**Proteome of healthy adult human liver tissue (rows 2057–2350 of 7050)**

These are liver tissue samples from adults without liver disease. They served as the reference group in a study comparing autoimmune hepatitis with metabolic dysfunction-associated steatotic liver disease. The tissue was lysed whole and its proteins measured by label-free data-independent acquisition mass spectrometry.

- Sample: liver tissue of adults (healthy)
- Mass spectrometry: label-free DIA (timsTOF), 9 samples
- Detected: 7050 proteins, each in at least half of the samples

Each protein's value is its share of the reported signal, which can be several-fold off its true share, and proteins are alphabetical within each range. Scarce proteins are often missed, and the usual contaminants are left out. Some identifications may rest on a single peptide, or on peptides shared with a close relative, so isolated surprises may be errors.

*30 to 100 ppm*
- A0A1W2PNV4 Actin-related protein 2/3 complex subunit 1A
- A0A2R8Y3M9 Group XIIA secretory phospholipase A2
- ABHD6 Monoacylglycerol lipase ABHD6
- ACACA Acetyl-CoA carboxylase 1
- ACIN1 Apoptotic chromatin condensation inducer 1
- ADD3 Gamma-adducin
- ADSS1 Adenylosuccinate synthetase isozyme 1
- AGFG2 Arf-GAP domain and FG repeat-containing protein 2
- AGMO Alkylglycerol monooxygenase
- AGRN Agrin
- AIMP2 Aminoacyl tRNA synthase complex-interacting multifunctional protein 2
- AKT1S1 Proline-rich AKT1 substrate 1
- ALDH1L2 Mitochondrial 10-formyltetrahydrofolate dehydrogenase
- ALG5 Dolichyl-phosphate beta-glucosyltransferase
- ALPL Alkaline phosphatase, tissue-nonspecific isozyme
- ALYREF THO complex subunit 4
- AMT Aminomethyltransferase, mitochondrial
- ANXA3 Annexin A3
- ANXA8/ANXA8L1 Annexin A8
- AP3S1 AP-3 complex subunit sigma-1
- ARL8B ADP-ribosylation factor-like protein 8B
- ARPC1A Actin-related protein 2/3 complex subunit 1A
- ARSL Arylsulfatase L
- ASB9 Ankyrin repeat and SOCS box protein 9
- ATAD1 Outer mitochondrial transmembrane helix translocase
- ATG12 Ubiquitin-like protein ATG12
- ATP6V1B2 V-type proton ATPase subunit B, brain isoform
- ATXN2L Ataxin-2-like protein
- AUP1 Lipid droplet-regulating VLDL assembly factor AUP1
- BCAM Basal cell adhesion molecule
- BCLAF1 Bcl-2-associated transcription factor 1
- BNIP1 Vesicle transport protein SEC20
- C19orf12 Protein C19orf12
- C1S Complement C1s subcomponent
- C2orf72 Uncharacterized protein C2orf72
- C5 Complement C5
- CACNG6 Voltage-dependent calcium channel gamma-6 subunit
- CADM1 Cell adhesion molecule 1
- CAPG Macrophage-capping protein
- CC2D1A Coiled-coil and C2 domain-containing protein 1A
- CCDC124 Coiled-coil domain-containing protein 124
- CCDC134 Coiled-coil domain-containing protein 134
- CCDC167 Coiled-coil domain-containing protein 167
- CCDC22 Coiled-coil domain-containing protein 22
- CD163 Scavenger receptor cysteine-rich type 1 protein M130
- CD34 Hematopoietic progenitor cell antigen CD34
- CD36 Platelet glycoprotein 4
- CDNF Cerebral dopamine neurotrophic factor
- CHID1 Chitinase domain-containing protein 1
- CHMP4B Charged multivesicular body protein 4b
- CLINT1 Clathrin interactor 1
- CLPP ATP-dependent Clp protease proteolytic subunit, mitochondrial
- CLRN3 Clarin-3
- CMAS N-acylneuraminate cytidylyltransferase
- CNBP CCHC-type zinc finger nucleic acid binding protein
- CNOT3 CCR4-NOT transcription complex subunit 3
- CNP 2',3'-cyclic-nucleotide 3'-phosphodiesterase
- COL4A1 Collagen alpha-1(IV) chain
- COMMD5 COMM domain-containing protein 5
- COPS3 COP9 signalosome complex subunit 3
- COX20 Cytochrome c oxidase assembly protein COX20, mitochondrial
- CPSF6 Cleavage and polyadenylation specificity factor subunit 6
- CSNK2B Casein kinase II subunit beta
- CTNNBL1 Beta-catenin-like protein 1
- CUL4B Cullin-4B
- CYFIP1 Cytoplasmic FMR1-interacting protein 1
- CYGB Cytoglobin
- CYP4F12 Cytochrome P450 4F12
- CYP51A1 Lanosterol 14-alpha demethylase
- CYP7B1 Cytochrome P450 7B1
- DCAF11 DDB1- and CUL4-associated factor 11
- DCAF8 DDB1- and CUL4-associated factor 8
- DHRS3 Short-chain dehydrogenase/reductase 3
- DIO1 Type I iodothyronine deiodinase
- DNAJA3 DnaJ homolog subfamily A member 3, mitochondrial
- DNAJC13 DnaJ homolog subfamily C member 13
- DNAJC3 DnaJ homolog subfamily C member 3
- DOK2 Docking protein 2
- DPYD Dihydropyrimidine dehydrogenase [NADP(+)]
- DSG2 Desmoglein-2
- EIF3D Eukaryotic translation initiation factor 3 subunit D
- EIF3L Eukaryotic translation initiation factor 3 subunit L
- EIF3M Eukaryotic translation initiation factor 3 subunit M
- EIF4E Eukaryotic translation initiation factor 4E
- ENOSF1 Mitochondrial enolase superfamily member 1
- FAF2 FAS-associated factor 2
- FAM107B Protein FAM107B
- FAM136A Protein FAM136A
- FAM3C Protein FAM3C
- FCGR3A Low affinity immunoglobulin gamma Fc region receptor III-A
- FDFT1 Squalene synthase
- FITM2 Acyl-coenzyme A diphosphatase FITM2
- FMC1 Protein FMC1 homolog
- FMO4 Dimethylaniline monooxygenase [N-oxide-forming] 4
- FNDC3A Fibronectin type-III domain-containing protein 3A
- FUOM Fucose mutarotase
- FUS RNA-binding protein FUS
- GART Trifunctional purine biosynthetic protein adenosine-3
- GATD1 Glutamine amidotransferase-like class 1 domain-containing protein 1
- GEMIN8 Gem-associated protein 8
- GJB1 Gap junction beta-1 protein
- GMPPA Mannose-1-phosphate guanylyltransferase regulatory subunit alpha
- GMPS GMP synthase [glutamine-hydrolyzing]
- GNAI1 Guanine nucleotide-binding protein G(i) subunit alpha-1
- GNAQ Guanine nucleotide-binding protein G(q) subunit alpha
- GNG10 Guanine nucleotide-binding protein G(I)/G(S)/G(O) subunit gamma-10
- GSPT1 Eukaryotic peptide chain release factor GTP-binding subunit ERF3A
- GSTT2B Glutathione S-transferase theta-2B
- H1-10 Histone H1.10
- HDAC1 Histone deacetylase 1
- HDAC6 Protein deacetylase HDAC6
- HMOX1 Heme oxygenase 1
- HTRA2 Serine protease HTRA2, mitochondrial
- HUWE1 E3 ubiquitin-protein ligase HUWE1
- HYAL1 Hyaluronidase-1
- IFITM3 Interferon-induced transmembrane protein 3
- IGF2R Cation-independent mannose-6-phosphate receptor
- IGHG3 Immunoglobulin heavy constant gamma 3
- IGHV1-2 Immunoglobulin heavy variable 1-2
- IGHV1OR15-1 Immunoglobulin heavy variable 1/OR15-1 (non-functional)
- IGHV3-30/IGHV3-30-5 Immunoglobulin heavy variable 3-30
- IGHV3-9 Immunoglobulin heavy variable 3-9
- IGLL5 Immunoglobulin lambda-like polypeptide 5
- IL16 Pro-interleukin-16
- IMPDH Inosine-5'-monophosphate dehydrogenase
- INF2 Inverted formin-2
- INTS6 Integrator complex subunit 6
- ITCH E3 ubiquitin-protein ligase Itchy homolog
- JAGN1 Protein jagunal homolog 1
- JPT2 Jupiter microtubule associated homolog 2
- JUP Junction plakoglobin
- KIF5C Kinesin heavy chain isoform 5C
- LAMC1 Laminin subunit gamma-1
- LARS1 Leucine--tRNA ligase, cytoplasmic
- LIMD2 LIM domain-containing protein 2
- LLGL2 LLGL scribble cell polarity complex component 2
- LRG1 Leucine-rich alpha-2-glycoprotein
- LRRC8C Volume-regulated anion channel subunit LRRC8C
- LRRFIP2 Leucine-rich repeat flightless-interacting protein 2
- LSM8 U6 snRNA-associated Sm-like protein LSm8
- LUC7L2 Putative RNA-binding protein Luc7-like 2
- LY75 Lymphocyte antigen 75
- MACROH2A2 Core histone macro-H2A.2
- MAN1A1 Mannosyl-oligosaccharide 1,2-alpha-mannosidase IA
- MAPK1 Mitogen-activated protein kinase 1
- MBNL1 Muscleblind-like protein 1
- MCTS1 Malignant T-cell-amplified sequence 1
- MDP1 Magnesium-dependent phosphatase 1
- MMAA Methylmalonic aciduria type A protein, mitochondrial
- MPC1 Mitochondrial pyruvate carrier 1
- MPP1 55 kDa erythrocyte membrane protein
- MRE11 Double-strand break repair protein MRE11
- MRPL58 Large ribosomal subunit protein mL62
- MRPS22 Small ribosomal subunit protein mS22
- MRPS23 Small ribosomal subunit protein mS23
- MT-CYB Cytochrome b
- MYG1 MYG1 exonuclease
- MYL6B Myosin light chain 6B
- NAGA Alpha-N-acetylgalactosaminidase
- NAP1L4 Nucleosome assembly protein 1-like 4
- NCKAP1 Nck-associated protein 1
- NDUFA11 NADH dehydrogenase [ubiquinone] 1 alpha subcomplex subunit 11
- NDUFA6 NADH dehydrogenase [ubiquinone] 1 alpha subcomplex subunit 6
- NDUFB11 NADH dehydrogenase [ubiquinone] 1 beta subcomplex subunit 11, mitochondrial
- NEDD8 Ubiquitin-like protein NEDD8
- NENF Neudesin
- NHERF2 Na(+)/H(+) exchange regulatory cofactor NHE-RF2
- NHLRC2 NHL repeat-containing protein 2
- NID2 Nidogen-2
- NMT1 Glycylpeptide N-tetradecanoyltransferase 1
- NONO Non-POU domain-containing octamer-binding protein
- NPL N-acetylneuraminate lyase
- NPR2 Atrial natriuretic peptide receptor 2
- NT5C 5'(3')-deoxyribonucleotidase, cytosolic type
- NTPCR Cancer-related nucleoside-triphosphatase
- NUBP1 Cytosolic Fe-S cluster assembly factor NUBP1
- NUCKS1 Nuclear ubiquitous casein and cyclin-dependent kinase substrate 1
- NUDT16 U8 snoRNA-decapping enzyme
- OCIAD2 OCIA domain-containing protein 2
- OCLN Occludin
- OS9 Protein OS-9
- OSTC Oligosaccharyltransferase complex subunit OSTC
- PATJ InaD-like protein
- PAXX Protein PAXX
- PBRM1 Protein polybromo-1
- PDXDC1 Pyridoxal-dependent decarboxylase domain-containing protein 1
- PDZD11 PDZ domain-containing protein 11
- PFAS Phosphoribosylformylglycinamidine synthase
- PFDN6 Prefoldin subunit 6
- PHKB Phosphorylase b kinase regulatory subunit beta
- PIK3AP1 Phosphoinositide 3-kinase adapter protein 1
- PLS1 Plastin-1
- POFUT1 GDP-fucose protein O-fucosyltransferase 1
- POLDIP2 Polymerase delta-interacting protein 2
- POSTN Periostin
- POTEF POTE ankyrin domain family member F
- PPCS Phosphopantothenate--cysteine ligase
- PPID Peptidyl-prolyl cis-trans isomerase D
- PPIL4 Peptidyl-prolyl cis-trans isomerase-like 4
- PPM1B Protein phosphatase 1B
- PPP1R3B Protein phosphatase 1 regulatory subunit 3B
- PSMB10 Proteasome subunit beta type-10
- PSMD12 26S proteasome non-ATPase regulatory subunit 12
- PSMD9 26S proteasome non-ATPase regulatory subunit 9
- PSME3 Proteasome activator complex subunit 3
- PXDNL Probable oxidoreductase PXDNL
- RAB27A Ras-related protein Rab-27A
- RABGGTA Geranylgeranyl transferase type-2 subunit alpha
- RABL3 Rab-like protein 3
- RANBP6 Ran-binding protein 6
- RBM39 RNA-binding protein 39
- RER1 Protein RER1
- RETREG3 Reticulophagy regulator 3
- RFC4 Replication factor C subunit 4
- RFTN1 Raftlin
- RNASE3 Eosinophil cationic protein
- RNASE6 Ribonuclease K6
- RP2 Protein XRP2
- RPA1 Replication protein A 70 kDa DNA-binding subunit
- RPL10A Large ribosomal subunit protein uL1
- RRP1 Ribosomal RNA processing protein 1 homolog A
- RWDD1 RWD domain-containing protein 1
- S100A13 Protein S100-A13
- SCFD1 Sec1 family domain-containing protein 1
- SCO1 Protein SCO1 homolog, mitochondrial
- SCO2 Protein SCO2 homolog, mitochondrial
- SEC23IP SEC23-interacting protein
- SELENOF Selenoprotein F
- SEPSECS O-phosphoseryl-tRNA(Sec) selenium transferase
- SERPINA5 Plasma serine protease inhibitor
- SERPINA6 Corticosteroid-binding globulin
- SERPINB8 Serpin B8
- SERPINB9 Serpin B9
- SETD7 Histone-lysine N-methyltransferase SETD7
- SFTPA2 Surfactant protein A2
- SH3GL1 Endophilin-A2
- SH3GLB1 Endophilin-B1
- SHPK Sedoheptulokinase
- SLC25A12 Electrogenic aspartate/glutamate antiporter SLC25A12, mitochondrial
- SLC38A3 Sodium-coupled neutral amino acid transporter 3
- SLC44A1 Choline transporter-like protein 1
- SLU7 Pre-mRNA-splicing factor SLU7
- SNAP23 Synaptosomal-associated protein 23
- SNRPB/SNRPN Small nuclear ribonucleoprotein-associated proteins B and B'
- SRCIN1 SRC kinase signaling inhibitor 1
- SRP54 Signal recognition particle subunit SRP54
- SRRM2 Serine/arginine repetitive matrix protein 2
- ST6GAL1 Beta-galactoside alpha-2,6-sialyltransferase 1
- STAT3 Signal transducer and activator of transcription 3
- STRAP Serine-threonine kinase receptor-associated protein
- STRBP Spermatid perinuclear RNA-binding protein
- STT3B Dolichyl-diphosphooligosaccharide--protein glycosyltransferase subunit STT3B
- STUB1 E3 ubiquitin-protein ligase CHIP
- STX4 Syntaxin-4
- SUCLA2 Succinate--CoA ligase [ADP-forming] subunit beta, mitochondrial
- SULT1E1 Sulfotransferase 1E1
- SUMO1 Small ubiquitin like modifier 1
- SYAP1 Synapse-associated protein 1
- TAPBPL Tapasin-related protein
- TCEA1 Transcription elongation factor A protein 1
- TFR2 Transferrin receptor protein 2
- THEM6 Protein THEM6
- TIMM10 Mitochondrial import inner membrane translocase subunit Tim10
- TIMM8B Mitochondrial import inner membrane translocase subunit Tim8 B
- TIPRL TIP41-like protein
- TLCD4 TLC domain-containing protein 4
- TMCC3 Transmembrane and coiled-coil domain protein 3
- TMED2 Transmembrane emp24 domain-containing protein 2
- TMED9 Transmembrane emp24 domain-containing protein 9
- TMEM214 Transmembrane protein 214
- TMEM65 Transmembrane protein 65
- TMOD1 Tropomodulin-1
- TMUB1 Transmembrane and ubiquitin-like domain-containing protein 1
- TNPO1 Transportin-1
- TRAPPC3 Trafficking protein particle complex subunit 3
- TUBAL3 Tubulin alpha chain-like 3
- TXLNA Alpha-taxilin
- TXNL4A Thioredoxin-like protein 4A
- TXNRD1 Thioredoxin reductase 1, cytoplasmic
- UBL5 Ubiquitin-like protein 5
- UFD1 Ubiquitin recognition factor in ER-associated degradation protein 1
- UGT1A1 UDP-glucuronosyltransferase 1A1
- UPF2 Regulator of nonsense transcripts 2
- VASP Vasodilator-stimulated phosphoprotein
- VPS26B Vacuolar protein sorting-associated protein 26B
- VPS29 Vacuolar protein sorting-associated protein 29
- WARS1 Tryptophan--tRNA ligase, cytoplasmic
- WASH3P/WASH2P Putative WAS protein family homolog 3
- WASHC2A WASH complex subunit 2A
- WASHC5 WASH complex subunit 5
- WBP2 WW domain-binding protein 2
- XPNPEP1 Xaa-Pro aminopeptidase 1
- YME1L1 ATP-dependent zinc metalloprotease YME1L1
- ZZEF1 Zinc finger ZZ-type and EF-hand domain-containing protein 1